== LOC100812151, P-type Ca(2+) transporter in Glycine max ==

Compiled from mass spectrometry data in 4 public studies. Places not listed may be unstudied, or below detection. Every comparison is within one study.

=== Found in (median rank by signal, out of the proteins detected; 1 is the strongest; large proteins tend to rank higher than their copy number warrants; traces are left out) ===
radicle; #700 of 3100 (1 study)
root; #960 of 5500 (1 study)
leaf; #1000 of 1800 (2 studies, 850 to 1200)